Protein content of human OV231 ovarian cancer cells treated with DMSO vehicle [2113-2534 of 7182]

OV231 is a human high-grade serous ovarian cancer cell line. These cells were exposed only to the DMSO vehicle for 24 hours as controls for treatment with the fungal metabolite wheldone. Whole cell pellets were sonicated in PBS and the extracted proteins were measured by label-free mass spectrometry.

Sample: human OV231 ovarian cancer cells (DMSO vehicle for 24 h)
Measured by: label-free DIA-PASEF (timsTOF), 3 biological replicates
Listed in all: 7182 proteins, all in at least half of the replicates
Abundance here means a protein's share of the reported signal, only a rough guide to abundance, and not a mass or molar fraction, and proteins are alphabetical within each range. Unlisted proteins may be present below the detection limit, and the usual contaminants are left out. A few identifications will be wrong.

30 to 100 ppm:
gene name,protein id,protein
AAMP,Q13685,Angio-associated migratory cell protein
ABCC2,Q92887,ATP-binding cassette sub-family C member 2
ABCD1,P33897,ATP-binding cassette sub-family D member 1
ABCE1,P61221,ATP-binding cassette sub-family E member 1
ABHD16A,O95870,Phosphatidylserine lipase ABHD16A
ABT1,Q9ULW3,Activator of basal transcription 1
ACOT8,O14734,Acyl-coenzyme A thioesterase 8
ADAM9,Q13443,Disintegrin and metalloproteinase domain-containing protein 9
ADH5,P11766,Alcohol dehydrogenase class-3
AIP,O00170,AH receptor-interacting protein
AK4,P27144,"Adenylate kinase 4, mitochondrial"
ALAS1,P13196,"5-aminolevulinate synthase, non-specific, mitochondrial"
ALKBH5,Q6P6C2,RNA demethylase ALKBH5
ANKRD46,Q86W74,Ankyrin repeat domain-containing protein 46
APLP2,Q06481,Amyloid beta precursor like protein 2
ARF4,P18085,ADP-ribosylation factor 4
ARF5,P84085,ADP-ribosylation factor 5
ARL1,P40616,ADP-ribosylation factor-like protein 1
ARL3,P36405,ADP-ribosylation factor-like protein 3
ARMC1,Q9NVT9,Armadillo repeat-containing protein 1
ARPC2,O15144,Actin-related protein 2/3 complex subunit 2
ARPC4,P59998,Actin-related protein 2/3 complex subunit 4
ASNS,P08243,Asparagine synthetase [glutamine-hydrolyzing]
ATP2C1,P98194,Calcium-transporting ATPase type 2C member 1
ATP6V1D,Q9Y5K8,V-type proton ATPase subunit D
ATP6V1F,Q16864,V-type proton ATPase subunit F
ATP9A,O75110,Probable phospholipid-transporting ATPase IIA
ATPAF2,Q8N5M1,ATP synthase mitochondrial F1 complex assembly factor 2
ATRX,P46100,Transcriptional regulator ATRX
ATXN2L,Q8WWM7,Ataxin-2-like protein
ATXN3,P54252,Ataxin-3
B3GLCT,Q6Y288,"Beta-1,3-glucosyltransferase"
BACC1,Q8IXM2,BPTF-associated chromatin complex component 1
BAG6,P46379,Large proline-rich protein BAG6
BAZ1A,Q9NRL2,Bromodomain adjacent to zinc finger domain protein 1A
BCKDHA,P12694,"2-oxoisovalerate dehydrogenase subunit alpha, mitochondrial"
BCKDK,O14874,Branched-chain alpha-ketoacid dehydrogenase kinase
BLOC1S6,Q9UL45,Biogenesis of lysosome-related organelles complex 1 subunit 6
BMI1,P35226,Polycomb complex protein BMI-1
BRD1,O95696,Bromodomain-containing protein 1
BRI3BP,Q8WY22,BRI3-binding protein
BUD13,Q9BRD0,BUD13 homolog
BZW1,Q7L1Q6,eIF5-mimic protein 2
C11orf98,E9PRG8,Uncharacterized protein C11orf98
CAB39L,Q9H9S4,Calcium-binding protein 39-like
CALD1,Q05682,Caldesmon
CAND1,Q86VP6,Cullin-associated NEDD8-dissociated protein 1
CAPZB,P47756,F-actin-capping protein subunit beta
CARD19,Q96LW7,Caspase recruitment domain-containing protein 19
CC2D2A,Q9P2K1,Coiled-coil and C2 domain-containing protein 2A
CCDC134,Q9H6E4,Coiled-coil domain-containing protein 134
CD2AP,Q9Y5K6,CD2-associated protein
CD2BP2,O95400,CD2 antigen cytoplasmic tail-binding protein 2
CD46,P15529,Membrane cofactor protein
CDC73,Q6P1J9,Parafibromin
CDK12,Q9NYV4,Cyclin-dependent kinase 12
CDS2,O95674,Phosphatidate cytidylyltransferase 2
CELF1,Q92879,CUGBP Elav-like family member 1
CENPV,Q7Z7K6,Centromere protein V
CEP63,Q96MT8,Centrosomal protein of 63 kDa
CLCC1,Q96S66,Chloride channel CLIC-like protein 1
CLGN,O14967,Calmegin
CLINT1,Q14677,Clathrin interactor 1
CLN6,Q9NWW5,Ceroid-lipofuscinosis neuronal protein 6
CLTB,P09497,Clathrin light chain B
CMAS,Q8NFW8,N-acylneuraminate cytidylyltransferase
CMC2,Q9NRP2,COX assembly mitochondrial protein 2 homolog
CNBP,P62633,CCHC-type zinc finger nucleic acid binding protein
CNOT1,A5YKK6,CCR4-NOT transcription complex subunit 1
CNPY4,Q8N129,Protein canopy homolog 4
COA1,Q9GZY4,Cytochrome c oxidase assembly factor 1 homolog
COL2A1,P02458,Collagen alpha-1(II) chain
COL4A1,P02462,Collagen alpha-1(IV) chain
COMTD1,Q86VU5,Catechol O-methyltransferase domain-containing protein 1
COPE,O14579,Coatomer subunit epsilon
COPS3,Q9UNS2,COP9 signalosome complex subunit 3
COQ5,Q5HYK3,"2-methoxy-6-polyprenyl-1,4-benzoquinol methylase, mitochondrial"
COQ6,Q9Y2Z9,"Ubiquinone biosynthesis monooxygenase COQ6, mitochondrial"
COQ8B,Q96D53,"Atypical kinase COQ8B, mitochondrial"
COQ9,O75208,"Ubiquinone biosynthesis protein COQ9, mitochondrial"
COX18,Q8N8Q8,"Cytochrome c oxidase assembly protein COX18, mitochondrial"
CPNE1,Q99829,Copine-1
CPNE8,Q86YQ8,Copine-8
CSNK1E,P49674,Casein kinase I isoform epsilon
CSNK2A2,P19784,Casein kinase II subunit alpha'
CSPG4,Q6UVK1,Chondroitin sulfate proteoglycan 4
CST3,P01034,Cystatin-C
CSTF2,P33240,Cleavage stimulation factor subunit 2
CTSL,P07711,Procathepsin L
CUL2,Q13617,Cullin-2
CUSTOS,Q96C57,Protein CUSTOS
CWC15,Q9P013,Spliceosome-associated protein CWC15 homolog
CWC25,Q9NXE8,Pre-mRNA-splicing factor CWC25 homolog
CYBC1,Q9BQA9,Cytochrome b-245 chaperone 1
DAG1,Q14118,Dystroglycan 1
DCTPP1,Q9H773,dCTP pyrophosphatase 1
DDX28,Q9NUL7,Probable ATP-dependent RNA helicase DDX28
DDX31,Q9H8H2,ATP-dependent DNA helicase DDX31
DDX51,Q8N8A6,ATP-dependent RNA helicase DDX51
DES,P17661,Desmin
DGLUCY,Q7Z3D6,"D-glutamate cyclase, mitochondrial"
DHRS3,O75911,Short-chain dehydrogenase/reductase 3
DHRS7,Q9Y394,Dehydrogenase/reductase SDR family member 7
DHX29,Q7Z478,ATP-dependent RNA helicase DHX29
DIDO1,Q9BTC0,Death-inducer obliterator 1
DNAJB12,Q9NXW2,DnaJ homolog subfamily B member 12
DNAJB14,Q8TBM8,DnaJ homolog subfamily B member 14
DNAJC10,Q8IXB1,DnaJ homolog subfamily C member 10
DNAJC13,O75165,DnaJ homolog subfamily C member 13
DNAJC16,Q9Y2G8,DnaJ homolog subfamily C member 16
DNAJC3,Q13217,DnaJ homolog subfamily C member 3
DNAJC8,O75937,DnaJ homolog subfamily C member 8
DNM1L,O00429,Dynamin-1-like protein
DNM2,P50570,Dynamin-2
DPY30,Q9C005,Protein dpy-30 homolog
DSP,P15924,Desmoplakin
DYNC1LI1,Q9Y6G9,Cytoplasmic dynein 1 light intermediate chain 1
EDF1,O60869,Endothelial differentiation-related factor 1
EEA1,Q15075,Early endosome antigen 1
EIF2S2,P20042,Eukaryotic translation initiation factor 2 subunit 2
EIF3D,O15371,Eukaryotic translation initiation factor 3 subunit D
EIF3M,Q7L2H7,Eukaryotic translation initiation factor 3 subunit M
EIF5,P55010,Eukaryotic translation initiation factor 5
ELOVL1,Q9BW60,Very long chain fatty acid elongase 1
EMC2,Q15006,ER membrane protein complex subunit 2
EMC3,Q9P0I2,ER membrane protein complex subunit 3
EWSR1,Q01844,RNA-binding protein EWS
EXD2,Q9NVH0,Exonuclease 3'-5' domain-containing protein 2
EXOSC6,Q5RKV6,Exosome complex component MTR3
EZH2,Q15910,Histone-lysine N-methyltransferase EZH2
FAM20B,O75063,Glycosaminoglycan xylosylkinase
FAM50A,Q14320,Protein FAM50A
FAM8A1,Q9UBU6,Protein FAM8A1
FAR1,Q8WVX9,Fatty acyl-CoA reductase 1
FARS2,O95363,"Phenylalanine--tRNA ligase, mitochondrial"
FASTKD5,Q7L8L6,"FAST kinase domain-containing protein 5, mitochondrial"
FIP1L1,Q6UN15,Pre-mRNA 3'-end-processing factor FIP1
FLAD1,Q8NFF5,FAD synthase
FNBP4,Q8N3X1,Formin-binding protein 4
FNDC3A,Q9Y2H6,Fibronectin type-III domain-containing protein 3A
FRG1,Q14331,Protein FRG1
FXN,Q16595,"Frataxin, mitochondrial"
FZD2,Q14332,Frizzled-2
GCDH,Q92947,"Glutaryl-CoA dehydrogenase, mitochondrial"
GCSH,P23434,"Glycine cleavage system H protein, mitochondrial"
GEMIN5,Q8TEQ6,Gem-associated protein 5
GHITM,Q9H3K2,Growth hormone-inducible transmembrane protein
GLDC,P23378,"Glycine dehydrogenase (decarboxylating), mitochondrial"
GMPS,P49915,GMP synthase [glutamine-hydrolyzing]
GNB4,Q9HAV0,Guanine nucleotide-binding protein subunit beta-4
GOLM1,Q8NBJ4,Golgi membrane protein 1
GORASP2,Q9H8Y8,Golgi reassembly-stacking protein 2
GPR107,Q5VW38,Protein GPR107
GPR89A/GPR89B,B7ZAQ6,Golgi pH regulator A
GRAMD1A,Q96CP6,Protein Aster-A
GSTZ1,O43708,Maleylacetoacetate isomerase
GTF2E2,P29084,Transcription initiation factor IIE subunit beta
GXYLT1,Q4G148,Glucoside xylosyltransferase 1
H1-10,Q92522,Histone H1.10
HACD2,Q6Y1H2,Very-long-chain (3R)-3-hydroxyacyl-CoA dehydratase 2
HARS1,P12081,"Histidine--tRNA ligase, cytoplasmic"
HARS2,P49590,"Histidine--tRNA ligase, mitochondrial"
HDHD3,Q9BSH5,Haloacid dehalogenase-like hydrolase domain-containing protein 3
HIBADH,P31937,"3-hydroxyisobutyrate dehydrogenase, mitochondrial"
HINT2,Q9BX68,Adenosine 5'-monophosphoramidase HINT2
HLA-C,P10321,"HLA class I histocompatibility antigen, C alpha chain"
IDI1,Q13907,Isopentenyl-diphosphate Delta-isomerase 1
IER3IP1,Q9Y5U9,Immediate early response 3-interacting protein 1
IGFBP6,P24592,Insulin-like growth factor-binding protein 6
ING5,Q8WYH8,Inhibitor of growth protein 5
INTS3,Q68E01,Integrator complex subunit 3
ISOC1,Q96CN7,Isochorismatase domain-containing protein 1
ITPA,Q9BY32,Inosine triphosphate pyrophosphatase
ITPR3,Q14573,"Inositol 1,4,5-trisphosphate-gated calcium channel ITPR3"
IVD,P26440,"Isovaleryl-CoA dehydrogenase, mitochondrial"
KAT7,O95251,Histone acetyltransferase KAT7
KDELR3,O43731,ER lumen protein-retaining receptor 3
KDM2A,Q9Y2K7,Lysine-specific demethylase 2A
KDM6A,O15550,Lysine-specific demethylase 6A
KDSR,Q06136,3-ketodihydrosphingosine reductase
KIF16B,Q96L93,Kinesin-like protein KIF16B
KIF22,Q14807,Kinesin-like protein KIF22
KIF23,Q02241,Kinesin-like protein KIF23
KIF4A,O95239,Chromosome-associated kinesin KIF4A
KMT2A,Q03164,Histone-lysine N-methyltransferase 2A
LACTB2,Q53H82,Endoribonuclease LACTB2
LAMB2,P55268,Laminin subunit beta-2
LDLR,P01130,Low-density lipoprotein receptor
LIN9,Q5TKA1,Protein lin-9 homolog
LNPK,Q9C0E8,Endoplasmic reticulum junction formation protein lunapark
LPGAT1,Q92604,Acyl-CoA:lysophosphatidylglycerol acyltransferase 1
LRWD1,Q9UFC0,Leucine-rich repeat and WD repeat-containing protein 1
LSM6,P62312,U6 snRNA-associated Sm-like protein LSm6
LYN,P07948,Tyrosine-protein kinase Lyn
M6PR,P20645,Cation-dependent mannose-6-phosphate receptor
MAD2L1,Q13257,Mitotic spindle assembly checkpoint protein MAD2A
MAGT1,Q9H0U3,Dolichyl-diphosphooligosaccharide--protein glycosyltransferase subunit MAGT1
MAP1A,P78559,Microtubule-associated protein 1A
MAPK14,Q16539,Mitogen-activated protein kinase 14
MARS2,Q96GW9,"Methionine--tRNA ligase, mitochondrial"
MCUR1,Q96AQ8,Mitochondrial calcium uniporter regulator 1
MECP2,P51608,Methyl-CpG-binding protein 2
METAP2,P50579,Methionine aminopeptidase 2
METTL9,Q9H1A3,Protein-L-histidine N-pros-methyltransferase
MFGE8,Q08431,Lactadherin
MGAT1,P26572,"Alpha-1,3-mannosyl-glycoprotein 2-beta-N-acetylglucosaminyltransferase"
MGME1,Q9BQP7,Mitochondrial genome maintenance exonuclease 1
MICU2,Q8IYU8,"Calcium uptake protein 2, mitochondrial"
MINDY3,Q9H8M7,Ubiquitin carboxyl-terminal hydrolase MINDY-3
MPHOSPH6,Q99547,M-phase phosphoprotein 6
MRPL18,Q9H0U6,Large ribosomal subunit protein uL18m
MRPL32,Q9BYC8,Large ribosomal subunit protein bL32m
MRPL42,Q9Y6G3,Large ribosomal subunit protein mL42
MRPL49,Q13405,Large ribosomal subunit protein mL49
MSH2,P43246,DNA mismatch repair protein Msh2
MSH6,P52701,DNA mismatch repair protein Msh6
MTIF2,P46199,"Translation initiation factor IF-2, mitochondrial"
MTX3,Q5HYI7,Metaxin-3
MYG1,Q9HB07,MYG1 exonuclease
NAA50,Q9GZZ1,N-alpha-acetyltransferase 50
NAP1L4,Q99733,Nucleosome assembly protein 1-like 4
NCAPD2,Q15021,Condensin complex subunit 1
NDRG3,Q9UGV2,Protein NDRG3
NDUFA12,Q9UI09,NADH dehydrogenase [ubiquinone] 1 alpha subcomplex subunit 12
NDUFAF6,Q330K2,"NADH dehydrogenase (ubiquinone) complex I, assembly factor 6"
NDUFAF7,Q7L592,"Protein arginine methyltransferase NDUFAF7, mitochondrial"
NECTIN2,Q92692,Nectin-2
NEDD4,P46934,E3 ubiquitin-protein ligase NEDD4
NEDD4L,Q96PU5,E3 ubiquitin-protein ligase NEDD4-like
NEMP1,O14524,Nuclear envelope integral membrane protein 1
NEXN,Q0ZGT2,Nexilin
NFAT5,O94916,Nuclear factor of activated T-cells 5
NFIB,O00712,Nuclear factor 1 B-type
NFIX,Q14938,Nuclear factor 1 X-type
NIPSNAP3A,Q9UFN0,Protein NipSnap homolog 3A
NMD3,Q96D46,60S ribosomal export protein NMD3
NMT1,P30419,Glycylpeptide N-tetradecanoyltransferase 1
NOB1,Q9ULX3,RNA-binding protein NOB1
NRAS,P01111,GTPase NRas
NSFL1C,Q9UNZ2,NSFL1 cofactor p47
NSMCE3,Q96MG7,Non-structural maintenance of chromosomes element 3 homolog
NSMCE4A,Q9NXX6,Non-structural maintenance of chromosomes element 4 homolog A
NSUN5,Q96P11,28S rRNA (cytosine-C(5))-methyltransferase
NUDCD2,Q8WVJ2,NudC domain-containing protein 2
NUDT5,Q9UKK9,ADP-sugar pyrophosphatase
NUP35,Q8NFH5,Nucleoporin NUP35
NUP54,Q7Z3B4,Nucleoporin p54
NUP88,Q99567,Nuclear pore complex protein Nup88
NUSAP1,Q9BXS6,Nucleolar and spindle-associated protein 1
OGFOD3,Q6PK18,2-oxoglutarate and iron-dependent oxygenase domain-containing protein 3
ORMDL1,Q9P0S3,ORM1-like protein 1
OS9,Q13438,Protein OS-9
OTUB1,Q96FW1,Ubiquitin thioesterase OTUB1
PANX1,Q96RD7,Pannexin-1
PARL,Q9H300,"Presenilin-associated rhomboid-like protein, mitochondrial"
PARN,O95453,Poly(A)-specific ribonuclease PARN
PC,P11498,"Pyruvate carboxylase, mitochondrial"
PCYT1A,P49585,Choline-phosphate cytidylyltransferase A
PDAP1,Q13442,28 kDa heat- and acid-stable phosphoprotein
PDF,Q9HBH1,"Peptide deformylase, mitochondrial"
PDPR,Q8NCN5,"Pyruvate dehydrogenase phosphatase regulatory subunit, mitochondrial"
PEX14,O75381,Peroxisomal membrane protein PEX14
PEX16,Q9Y5Y5,Peroxisomal membrane protein PEX16
PEX3,P56589,Peroxisomal biogenesis factor 3
PFDN5,Q99471,Prefoldin subunit 5
PHC2,Q8IXK0,Polyhomeotic-like protein 2
PHF3,Q92576,PHD finger protein 3
PIK3C2A,O00443,Phosphatidylinositol 4-phosphate 3-kinase C2 domain-containing subunit alpha
PINX1,Q96BK5,PIN2/TERF1-interacting telomerase inhibitor 1
PIP4P1,Q86T03,"Type 1 phosphatidylinositol 4,5-bisphosphate 4-phosphatase"
PLBD2,Q8NHP8,Putative phospholipase B-like 2
PLIN2,Q99541,Perilipin-2
PLS3,P13797,Plastin-3
POLR1C,O15160,DNA-directed RNA polymerases I and III subunit RPAC1
POLR1G,O15446,DNA-directed RNA polymerase I subunit RPA34
POM121C,A8CG34,Nuclear envelope pore membrane protein POM 121C
POMK,Q9H5K3,Protein O-mannose kinase
PPID,Q08752,Peptidyl-prolyl cis-trans isomerase D
PPIH,O43447,Peptidyl-prolyl cis-trans isomerase H
PPIL4,Q8WUA2,Peptidyl-prolyl cis-trans isomerase-like 4
PPL,O60437,Periplakin
PPP1R9B,Q96SB3,Neurabin-2
PRKCA,P17252,Protein kinase C alpha type
PRKCI,P41743,Protein kinase C iota type
PRMT5,O14744,Protein arginine N-methyltransferase 5
PROCR,Q9UNN8,Endothelial protein C receptor
PRPF38B,Q5VTL8,Pre-mRNA-splicing factor 38B
PRPSAP2,O60256,Phosphoribosyl pyrophosphate synthase-associated protein 2
PRRC2A,P48634,Protein PRRC2A
PSMA2,P25787,Proteasome subunit alpha type-2
PSMD12,O00232,26S proteasome non-ATPase regulatory subunit 12
PSME1,Q06323,Proteasome activator complex subunit 1
PSME3,P61289,Proteasome activator complex subunit 3
PTMA,P06454,Prothymosin alpha
PTMS,P20962,Parathymosin
PTPN2,P17706,Tyrosine-protein phosphatase non-receptor type 2
PURB,Q96QR8,Transcriptional regulator protein Pur-beta
PVR,P15151,Poliovirus receptor
PXDN,Q92626,Peroxidasin homolog
PYGB,P11216,"Glycogen phosphorylase, brain form"
QPCTL,Q9NXS2,Glutaminyl-peptide cyclotransferase-like protein
QRSL1,Q9H0R6,"Glutamyl-tRNA(Gln) amidotransferase subunit A, mitochondrial"
QSOX1,O00391,Sulfhydryl oxidase 1
QTRT2,Q9H974,Queuine tRNA-ribosyltransferase accessory subunit 2
RAB22A,Q9UL26,Ras-related protein Rab-22A
RAB23,Q9ULC3,Ras-related protein Rab-23
RAB2B,Q8WUD1,Ras-related protein Rab-2B
RAB3GAP2,Q9H2M9,Rab3 GTPase-activating protein non-catalytic subunit
RAB43,Q86YS6,Ras-related protein Rab-43
RAB9B,Q9NP90,Ras-related protein Rab-9B
RABL3,Q5HYI8,Rab-like protein 3
RALYL,Q86SE5,RNA-binding Raly-like protein
RBBP5,Q15291,Retinoblastoma-binding protein 5
RBBP6,Q7Z6E9,E3 ubiquitin-protein ligase RBBP6
RBM15B,Q8NDT2,Putative RNA-binding protein 15B
RBM27,Q9P2N5,RNA-binding protein 27
RBM6,P78332,RNA-binding protein 6
RBX1,P62877,E3 ubiquitin-protein ligase RBX1
RDX,P35241,Radixin
REEP4,Q9H6H4,Receptor expression-enhancing protein 4
RPA2,P15927,Replication protein A 32 kDa subunit
RPL37,P61927,Large ribosomal subunit protein eL37
RPP25L,Q8N5L8,Ribonuclease P protein subunit p25-like protein
RPP30,P78346,Ribonuclease P protein subunit p30
RPRD2,Q5VT52,Regulation of nuclear pre-mRNA domain-containing protein 2
RPS27L,Q71UM5,Ribosomal protein eS27-like
RRM1,P23921,Ribonucleoside-diphosphate reductase large subunit
RRP36,Q96EU6,Ribosomal RNA processing protein 36 homolog
SAP30BP,Q9UHR5,SAP30-binding protein
SDAD1,Q9NVU7,Protein SDA1 homolog
SEC11C,Q9BY50,Signal peptidase complex catalytic subunit SEC11C
SFXN2,Q96NB2,Sideroflexin-2
SH3GLB1,Q9Y371,Endophilin-B1
SIL1,Q9H173,Nucleotide exchange factor SIL1
SLC12A4,Q9UP95,Solute carrier family 12 member 4
SLC1A4,P43007,Neutral amino acid transporter A
SLC25A17,O43808,Peroxisomal membrane protein PMP34
SLC25A19,Q9HC21,Mitochondrial thiamine pyrophosphate carrier
SLC25A24,Q6NUK1,Mitochondrial adenyl nucleotide antiporter SLC25A24
SLC35B2,Q8TB61,Adenosine 3'-phospho 5'-phosphosulfate transporter 1
SLC38A9,Q8NBW4,Neutral amino acid transporter 9
SLC5A3,P53794,Sodium/myo-inositol cotransporter
SLMAP,Q14BN4,Sarcolemmal membrane-associated protein
SLX9,Q9NSI2,Ribosome biogenesis protein SLX9 homolog
SMARCD2,Q92925,SWI/SNF-related matrix-associated actin-dependent regulator of chromatin subfamily D member 2
SMIM11,P58511,Small integral membrane protein 11
SMPD2,O60906,Sphingomyelin phosphodiesterase 2
SNAP29,O95721,Synaptosomal-associated protein 29
SNTB2,Q13425,Beta-2-syntrophin
SP3,Q02447,Transcription factor Sp3
SPATS2,Q86XZ4,Spermatogenesis-associated serine-rich protein 2
SPG7,Q9UQ90,Mitochondrial inner membrane m-AAA protease component paraplegin
SPTBN2,O15020,"Spectrin beta chain, non-erythrocytic 2"
STAT1,P42224,Signal transducer and activator of transcription 1-alpha/beta
STX5,Q13190,Syntaxin-5
STXBP1,P61764,Syntaxin-binding protein 1
SUB1,P53999,Activated RNA polymerase II transcriptional coactivator p15
SUMO1,P63165,Small ubiquitin-related modifier 1
SUN1,O94901,SUN domain-containing protein 1
SUN2,Q9UH99,SUN domain-containing protein 2
SUOX,P51687,"Sulfite oxidase, mitochondrial"
SUPV3L1,Q8IYB8,"ATP-dependent RNA helicase SUPV3L1, mitochondrial"
TADA2B,Q86TJ2,Transcriptional adapter 2-beta
TAPBP,O15533,Tapasin
TASOR,Q9UK61,Protein TASOR
TCEA1,P23193,Transcription elongation factor A protein 1
TEFM,Q96QE5,"Transcription elongation factor, mitochondrial"
TFCP2,Q12800,Alpha-globin transcription factor CP2
TFIP11,Q9UBB9,Tuftelin-interacting protein 11
TGOLN2,O43493,Trans-Golgi network integral membrane protein 2
THNSL1,Q8IYQ7,Threonine synthase-like 1
TIPRL,O75663,TIP41-like protein
TMEM106B,Q9NUM4,Transmembrane protein 106B
TMEM131,Q92545,Transmembrane protein 131
TMEM161A,Q9NX61,Transmembrane protein 161A
TMEM237,Q96Q45,Transmembrane protein 237
TMEM259,Q4ZIN3,Membralin
TMEM30A,Q9NV96,Cell cycle control protein 50A
TMEM41A,Q96HV5,Transmembrane protein 41A
TMEM65,Q6PI78,Transmembrane protein 65
TMEM97,Q5BJF2,Sigma intracellular receptor 2
TMF1,P82094,TATA element modulatory factor
TMUB1,Q9BVT8,Transmembrane and ubiquitin-like domain-containing protein 1
TOE1,Q96GM8,Target of EGR1 protein 1
TOLLIP,Q9H0E2,Toll-interacting protein
TRADD,Q15628,Tumor necrosis factor receptor type 1-associated DEATH domain protein
TRIP11,Q15643,Thyroid receptor-interacting protein 11
TRIP6,Q15654,Thyroid receptor-interacting protein 6
TRMT112,Q9UI30,Multifunctional methyltransferase subunit TRM112-like protein
TRNT1,Q96Q11,"CCA tRNA nucleotidyltransferase 1, mitochondrial"
TRPS1,Q9UHF7,Zinc finger transcription factor Trps1
TTN,Q8WZ42,Titin
TVP23B,Q9NYZ1,Golgi apparatus membrane protein TVP23 homolog B
TWF1,Q12792,Twinfilin-1
UBE2G2,P60604,Ubiquitin-conjugating enzyme E2 G2
UBE2I,P63279,SUMO-conjugating enzyme UBC9
UCHL5,Q9Y5K5,Ubiquitin carboxyl-terminal hydrolase isozyme L5
UFC1,Q9Y3C8,Ubiquitin-fold modifier-conjugating enzyme 1
UFD1,Q92890,Ubiquitin recognition factor in ER-associated degradation protein 1
UMPS,P11172,Uridine 5'-monophosphate synthase
USE1,Q9NZ43,Vesicle transport protein USE1
USP1,O94782,Ubiquitin carboxyl-terminal hydrolase 1
USP8,P40818,Ubiquitin carboxyl-terminal hydrolase 8
UTRN,P46939,Utrophin
VBP1,P61758,Prefoldin subunit 3
VMA12,Q8N511,Vacuolar ATPase assembly protein VMA12
VPS13C,Q709C8,Intermembrane lipid transfer protein VPS13C
VPS26A,O75436,Vacuolar protein sorting-associated protein 26A
VPS33A,Q96AX1,Vacuolar protein sorting-associated protein 33A
VPS53,Q5VIR6,Vacuolar protein sorting-associated protein 53 homolog
VTI1A,Q96AJ9,Vesicle transport through interaction with t-SNAREs homolog 1A
WDR33,Q9C0J8,pre-mRNA 3' end processing protein WDR33
WDR76,Q9H967,WD repeat-containing protein 76
WDR77,Q9BQA1,Methylosome protein WDR77
XPNPEP1,Q9NQW7,Xaa-Pro aminopeptidase 1
XXYLT1,Q8NBI6,Xyloside xylosyltransferase 1
YBEY,P58557,Endoribonuclease YbeY
ZC3H15,Q8WU90,Zinc finger CCCH domain-containing protein 15
ZCCHC8,Q6NZY4,Zinc finger CCHC domain-containing protein 8
ZMYM4,Q5VZL5,Zinc finger MYM-type protein 4
ZNF346,Q9UL40,Zinc finger protein 346
ZNF66,Q6ZN08,Zinc finger protein 66